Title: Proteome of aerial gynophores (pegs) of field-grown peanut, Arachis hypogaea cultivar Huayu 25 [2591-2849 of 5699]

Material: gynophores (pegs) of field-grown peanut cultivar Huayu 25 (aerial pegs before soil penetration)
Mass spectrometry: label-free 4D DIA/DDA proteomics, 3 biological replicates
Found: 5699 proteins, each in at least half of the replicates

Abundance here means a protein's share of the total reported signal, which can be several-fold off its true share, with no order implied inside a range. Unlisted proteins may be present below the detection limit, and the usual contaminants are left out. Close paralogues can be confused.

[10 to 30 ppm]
Ahy_A01g001227 – thylakoid lumenal 16.5 kDa protein, chloroplastic(predicted)
Ahy_A01g001287 – CYTH domain-containing protein
Ahy_A01g001958 – Peroxin-14
Ahy_A01g002975 – (RS)-norcoclaurine 6-O-methyltransferase (Fragment)(predicted)
Ahy_A01g003976 – Ferredoxin--NADP reductase, chloroplastic
Ahy_A01g004027 – UBX domain-containing protein
Ahy_A01g004124 – Citrate synthase
Ahy_A01g004271 – Trafficking protein particle complex subunit
Ahy_A01g004307 – 28S ribosomal protein S29, mitochondrial(predicted)
Ahy_A01g004804 – PEP_hydrolase domain-containing protein(predicted)
Ahy_A02g005467 – 1,2-dihydroxy-3-keto-5-methylthiopentene dioxygenase
Ahy_A02g005501 – 31 kDa ribonucleoprotein, chloroplastic(predicted)
Ahy_A02g005635 – Condensation domain protein(predicted)
Ahy_A02g005887 – Putative ovule protein(predicted)
Ahy_A02g006391 – Axial regulator YABBY 1(predicted)
Ahy_A02g006562 – Macrophage migration inhibitory factor isogeny(predicted)
Ahy_A02g006738 – LMBR1-like membrane protein(predicted)
Ahy_A02g007528 – C2(predicted)
Ahy_A02g008499 – Uricase
Ahy_A02g009347 – Mitochondrial import receptor subunit TOM22 like 2(predicted)
Ahy_A02g009973 – EF-hand domain-containing protein
Ahy_A02g010042 – PlsC domain-containing protein
Ahy_A03g010180 – Lipoxygenase
Ahy_A03g010261 – MRP-S28 domain-containing protein
Ahy_A03g010376 – Thioredoxin domain-containing protein
Ahy_A03g010568 – Ubiquinol oxidase
Ahy_A03g010572 – PPM-type phosphatase domain-containing protein
Ahy_A03g010809 – Ubiquitin-conjugating enzyme 2
Ahy_A03g011258 – Glutathione transferase
Ahy_A03g011260 – Glutamate decarboxylase
Ahy_A03g011286 – Nicastrin
Ahy_A03g011599 – UPF0533 protein C5orf44 isogeny(predicted)
Ahy_A03g011671 – Secretory carrier-associated membrane protein
Ahy_A03g011695 – Riboflavin kinase
Ahy_A03g012312 – Calcium-dependent protein kinase SK5(predicted)
Ahy_A03g013173 – Asparagine--tRNA ligase
Ahy_A03g013414 – heparanase-like protein 3(predicted)
Ahy_A03g015836 – Ran-binding protein 10(predicted)
Ahy_A03g016529 – NmrA domain-containing protein
Ahy_A03g016568 – Glycosyltransferase
Ahy_A03g016701 – Protein kinase domain-containing protein
Ahy_A03g016840 – Thioredoxin domain-containing protein
Ahy_A04g017058 – Ras-related protein RABA5e-like(predicted)
Ahy_A04g017594 – Sacchrp_dh_NADP domain-containing protein
Ahy_A04g017665 – BHLH domain-containing protein
Ahy_A04g017828 – Protein kinase domain-containing protein(predicted)
Ahy_A04g017838 – Subtilisin-like protease isoform B(predicted)
Ahy_A04g019399 – Glutamine-dependent NAD(+) synthetase
Ahy_A04g019610 – LRRcap domain-containing protein
Ahy_A04g019694 – D-fructose-1,6-bisphosphate 1-phosphohydrolase
Ahy_A04g019760 – Expansin
Ahy_A04g019859 – Ribosomal_L2_C domain-containing protein
Ahy_A04g020072 – (1->3)-beta-glucan endohydrolase
Ahy_A04g021239 – Derlin
Ahy_A04g021483 – Collagen(predicted)
Ahy_A04g021525 – Glutathione S-transferase(predicted)
Ahy_A04g021640 – RRM domain-containing protein
Ahy_A05g021852 – Deubiquitinating enzyme MINDY-3
Ahy_A05g022070 – PKS_ER domain-containing protein
Ahy_A05g022076 – 3-hydroxy-3-methylglutaryl coenzyme A synthase
Ahy_A05g023430 – Aha1_N domain-containing protein
Ahy_A05g023592 – FeThRed_A domain-containing protein
Ahy_A05g023670 – alcohol dehydrogenase-like 6(predicted)
Ahy_A05g023864 – Cupin_3 domain-containing protein
Ahy_A05g024731 – Cytochrome P450 97B2, chloroplastic (Fragment)(predicted)
Ahy_A05g025188 – ribose-phosphate pyrophosphokinase 4(predicted)
Ahy_A05g025490 – Plant/F10M23-360 protein(predicted)
Ahy_A06g026222 – Tubulin beta chain
Ahy_A06g026517 – Small nuclear ribonucleoprotein Sm D1
Ahy_A06g026563 – Elongation factor Tu
Ahy_A06g026759 – Nucleolar 12(predicted)
Ahy_A06g026900 – DNA gyrase subunit B
Ahy_A06g027044 – Fb14(predicted)
Ahy_A06g027194 – Serine/threonine protein kinase(predicted)
Ahy_A06g027564 – Protein CHAPERONE-LIKE PROTEIN OF POR1-like(predicted)
Ahy_A06g027807 – ABC transporter-like(predicted)
Ahy_A06g027922 – Phosphopyruvate hydratase
Ahy_A06g028462 – S-adenosylmethionine synthase
Ahy_A06g030564 – 3-hydroxyisobutyryl-CoA hydrolase-like protein 2, mitochondrial isoform A(predicted)
Ahy_A06g030590 – Glycosyltransferase
Ahy_A06g030629 – Alpha/Beta hydrolase fold(predicted)
Ahy_A06g030708 – Myo28B1, putative(predicted)
Ahy_A06g030786 – S-adenosyl-L-methionine-dependent methyltransferase(predicted)
Ahy_A07g031085 – Glucose-1-phosphate adenylyltransferase
Ahy_A07g031229 – Tubulin-specific chaperone A
Ahy_A07g031575 – S5A_REDUCTASE domain-containing protein
Ahy_A07g031790 – Prephenate/arogenate dehydrogenase domain-containing protein
Ahy_A07g032177 – POTRA domain-containing protein
Ahy_A07g032197 – Protein kinase domain-containing protein
Ahy_A07g034301 – BnaA05g08370D protein(predicted)
Ahy_A07g036108 – Mediator of RNA polymerase II transcription subunit 22b(predicted)
Ahy_A07g036428 – Cytochrome c oxidase subunit 6b-1(predicted)
Ahy_A07g037339 – Ribosomal protein L37
Ahy_A07g037363 – MAR-binding filament-like protein 1-1 (Fragment)(predicted)
Ahy_A07g037432 – Cation_ATPase_N domain-containing protein
Ahy_A08g037671 – Microsomal prostaglandin E synthase 2
Ahy_A08g037715 – Prolyl oligopeptidase
Ahy_A08g037936 – Probable 6-phosphogluconolactonase
Ahy_A08g038007 – Pentatricopeptide repeat-containing protein, mitochondrial isoform A(predicted)
Ahy_A08g038343 – GrpE protein homolog
Ahy_A08g038386 – Fn3_like domain-containing protein
Ahy_A08g039384 – Superoxide dismutase
Ahy_A08g040229 – Nuclear pore protein
Ahy_A08g040309 – PKS_ER domain-containing protein
Ahy_A08g040441 – Beta-glucosidase
Ahy_A08g040527 – Ribosomal-like protein, putative(predicted)
Ahy_A08g040595 – Abhydrolase_3 domain-containing protein
Ahy_A08g040624 – SUMO-activating enzyme subunit
Ahy_A08g040730 – Sarcosine oxidase
Ahy_A09g041747 – 1,3-beta-glucan synthase
Ahy_A09g041810 – Beta-hexosaminidase
Ahy_A09g041847 – LRRNT_2 domain-containing protein
Ahy_A09g041915 – FAD_binding_3 domain-containing protein
Ahy_A09g042192 – Glyco_hyd_65N_2 domain-containing protein(predicted)
Ahy_A09g042225 – WD_REPEATS_REGION domain-containing protein
Ahy_A09g042435 – Phosphoglucomutase (alpha-D-glucose-1,6-bisphosphate-dependent)
Ahy_A09g042858 – Glycosyltransferase
Ahy_A09g043452 – Peptidase A1 domain-containing protein
Ahy_A09g043535 – Putative phosphate-induced protein(predicted)
Ahy_A09g043820 – Mitochondrial import inner membrane translocase subunit TIM21(predicted)
Ahy_A09g044030 – AIR carboxylase
Ahy_A09g044116 – Ribulose-1,5-bisphosphate carboxylase/oxygenase large subunit (Fragment)(predicted)
Ahy_A09g044335 – Proteasome subunit beta
Ahy_A09g044986 – Pyrrolidone-carboxylate peptidase-like protein (Fragment)(predicted)
Ahy_A09g045891 – Hydroxyisourate hydrolase
Ahy_A09g045916 – Protein transport protein SEC23
Ahy_A09g046633 – Aconitase_C domain-containing protein
Ahy_A09g046682 – Golgi SNAP receptor complex member 1
Ahy_A09g046701 – V-type proton ATPase subunit D-like(predicted)
Ahy_A10g047139 – RNase H domain-containing protein
Ahy_A10g047190 – Putative nucleotide-binding alpha-beta plait domain-containing protein(predicted)
Ahy_A10g047304 – Endo-1,3(4)-beta-glucanase
Ahy_A10g047382 – PsbP domain-containing protein
Ahy_A10g047610 – V-SNARE domain-containing protein
Ahy_A10g047668 – Diaminopimelate decarboxylase 2, chloroplastic(predicted)
Ahy_A10g048297 – Reticulon-like protein
Ahy_A10g048315 – Rieske domain-containing protein
Ahy_A10g048863 – BnaC04g01560D protein(predicted)
Ahy_A10g049710 – MPN domain-containing protein
Ahy_A10g049781 – Trafficking protein particle complex subunit 2 isoform A(predicted)
Ahy_A10g049933 – S1 motif domain-containing protein
Ahy_A10g050154 – SAP domain-containing protein
Ahy_A10g050191 – N-acetyltransferase domain-containing protein
Ahy_A10g051044 – UPF0559 protein(predicted)
Ahy_A10g051170 – GDSL esterase/lipase At1g28600 family(predicted)
Ahy_A10g051197 – WD_REPEATS_REGION domain-containing protein
Ahy_B01g051559 – Ycf54-like protein(predicted)
Ahy_B01g052202 – Structure-specific endonuclease subunit SLX1(predicted)
Ahy_B01g054336 – Ribosomal_L18e/L15P domain-containing protein
Ahy_B01g055214 – Lipocln_cytosolic_FA-bd_dom domain-containing protein(predicted)
Ahy_B01g055264 – Ubiquitin-like domain-containing protein
Ahy_B01g055507 – Prefoldin subunit 3
Ahy_B01g055548 – dihydrolipoyl dehydrogenase 2, chloroplastic(predicted)
Ahy_B01g055614 – TPR_REGION domain-containing protein
Ahy_B01g056447 – Pleiotropic drug resistance protein 3(predicted)
Ahy_B01g056985 – PHB domain-containing protein
Ahy_B02g057359 – Mechanosensitive ion channel protein 1, mitochondrial (Fragment)(predicted)
Ahy_B02g057475 – Eukaryotic translation initiation factor 4C
Ahy_B02g057682 – Plasma membrane ATPase(predicted)
Ahy_B02g058067 – PCI domain-containing protein
Ahy_B02g058677 – ABC transporter domain-containing protein
Ahy_B02g058822 – Photosystem II reaction center Psb28 protein
Ahy_B02g059125 – Inorganic diphosphatase
Ahy_B02g059389 – Aldo_ket_red domain-containing protein
Ahy_B02g060303 – EGF-like domain-containing protein
Ahy_B02g060504 – Coatomer subunit delta
Ahy_B02g060750 – TOG domain-containing protein
Ahy_B02g060771 – Shikimate O-hydroxycinnamoyltransferase(predicted)
Ahy_B02g061314 – BAG family molecular chaperone regulator 4(predicted)
Ahy_B02g061478 – Alanine--glyoxylate aminotransferase 2-like 2, mitochondrial(predicted)
Ahy_B03g062233 – Protein EXORDIUM-like 2(predicted)
Ahy_B03g062707 – Fatty acid hydroxylase domain-containing protein
Ahy_B03g063064 – tropinone reductase homolog At5g06060-like(predicted)
Ahy_B03g063332 – Glycosyltransferase
Ahy_B03g064029 – UDP-glucose 4-epimerase
Ahy_B03g064569 – SH3 domain-containing protein
Ahy_B03g064896 – Nodulin-like domain-containing protein
Ahy_B03g065230 – Thioredoxin-dependent peroxiredoxin
Ahy_B03g065633 – beta-glucuronosyltransferase GlcAT14B-like(predicted)
Ahy_B03g065841 – 50S ribosomal protein L3P(predicted)
Ahy_B03g066181 – HbdA (Fragment)(predicted)
Ahy_B03g066575 – Thioredoxin domain-containing protein
Ahy_B03g067133 – NEDD8-activating enzyme E1 regulatory subunit
Ahy_B03g067376 – BAG family molecular chaperone regulator 7(predicted)
Ahy_B03g067680 – Expansin-like A2(predicted)
Ahy_B03g067857 – 60S ribosomal protein L7a
Ahy_B03g068351 – MFS domain-containing protein
Ahy_B03g068556 – Cell division cycle protein 48 isogeny(predicted)
Ahy_B03g068681 – CBBY-like protein(predicted)
Ahy_B03g068803 – AAI domain-containing protein
Ahy_B04g069182 – 7,8-dihydroneopterin aldolase
Ahy_B04g069257 – DUF1682 family protein(predicted)
Ahy_B04g070162 – Fn3_like domain-containing protein
Ahy_B04g070281 – WD_REPEATS_REGION domain-containing protein
Ahy_B04g070412 – PA domain-containing protein
Ahy_B04g070547 – RGS1-HXK1-interacting protein 1 isoform A(predicted)
Ahy_B04g070697 – SKP1-like protein
Ahy_B04g071443 – Transmembrane protein, putative(predicted)
Ahy_B04g073034 – SGNH_hydro domain-containing protein
Ahy_B04g073381 – Glycosyltransferase
Ahy_B05g074426 – 2-hydroxyacyl-CoA lyase (Fragment)(predicted)
Ahy_B05g074506 – DUF1421 domain-containing protein
Ahy_B05g074721 – Phosphotransferase
Ahy_B05g075329 – Nop domain-containing protein
Ahy_B05g076496 – Allene-oxide cyclase
Ahy_B05g079181 – Lysophospholipid acyltransferase 1(predicted)
Ahy_B05g079185 – UBX domain-containing protein
Ahy_B05g079269 – FAD-binding PCMH-type domain-containing protein
Ahy_B05g079602 – CBS domain-containing protein CBSX1, chloroplastic(predicted)
Ahy_B05g079754 – Cysteine desulfurase
Ahy_B06g079788 – L-ascorbate oxidase-like protein(predicted)
Ahy_B06g080164 – Rhodanese domain-containing protein
Ahy_B06g080826 – Peptidyl-prolyl cis-trans isomerase
Ahy_B06g081538 – Plant/F21F14-40 protein(predicted)
Ahy_B06g081601 – Pyruvate dehydrogenase E1 component subunit alpha
Ahy_B06g081864 – Subtilisin-like protease SBT1.2 (Fragment)(predicted)
Ahy_B06g081891 – Peptidylprolyl isomerase
Ahy_B06g081989 – Arf-GAP domain-containing protein
Ahy_B06g082560 – ATP-binding cassette(predicted)
Ahy_B06g083548 – NADH-ubiquinone oxidoreductase chain 2 (Fragment)(predicted)
Ahy_B06g085850 – MFS domain-containing protein(predicted)
Ahy_B06g086126 – PPR_long domain-containing protein
Ahy_B06g086129 – DNA polymerase epsilon catalytic subunit A, putative(predicted)
Ahy_B07g087267 – Peroxidase
Ahy_B07g087795 – Mur_ligase_M domain-containing protein
Ahy_B07g088093 – PAM2 domain-containing protein
Ahy_B08g089041 – Alpha-mannosidase
Ahy_B08g089097 – 4HBT domain-containing protein
Ahy_B08g089278 – Prenylcys_lyase domain-containing protein
Ahy_B08g090142 – Amino_oxidase domain-containing protein
Ahy_B08g091301 – ATP citrate synthase
Ahy_B08g092345 – 14_3_3 domain-containing protein
Ahy_B08g092659 – PLCXc domain-containing protein
Ahy_B08g092689 – Putative 3-deoxy-manno-octulosonate cytidylyltransferase(predicted)
Ahy_B08g093753 – Aconitate hydratase
Ahy_B09g094489 – Cellulose synthase-like protein
Ahy_B09g095188 – Glyoxylate/hydroxypyruvate reductase HPR3(predicted)
Ahy_B09g095325 – Actin-related protein
Ahy_B09g098469 – Exocyst subunit Exo70 family protein
Ahy_B09g098671 – Bark agglutinin
Ahy_B09g099004 – Lectin
Ahy_B09g099120 – Putative ureidoglycolate hydrolase(predicted)
Ahy_B09g099121 – Golgi to ER traffic protein 4-like(predicted)
Ahy_B09g100111 – Lipoxygenase(predicted)
Ahy_B10g100822 – Cotton-golgi related protein(predicted)
Ahy_B10g100980 – transmembrane protein 184A(predicted)
Ahy_B10g101837 – Alpha-galactosidase
Ahy_B10g102121 – Proteasome subunit beta
Ahy_B10g103801 – LOC18785431 isoform(predicted)
Ahy_B10g104424 – Methyltransf_2 domain-containing protein
Ahy_B10g104677 – 3-ketoacyl-CoA synthase
Ahy_B10g105883 – UBA domain-containing protein
Ahy_B10g106092 – Bifunctional dihydrofolate reductase-thymidylate synthase
Ahy_B10g106153 – Tubulin alpha chain
Ahy_B10g106157 – UDP-glucose--hexose-1-phosphate uridylyltransferase
Ahy_Scaffold1g106873 – nuclear pore complex protein NUP58(predicted)
Ahy_Scaffold1g107205 – RWP-RK domain-containing protein
Ahy_Scaffold1g107235 – MFS domain-containing protein
Ahy_Scaffold8g108339 – malonyl-CoA:anthocyanidin 5-O-glucoside-6''-O-malonyltransferase-like(predicted)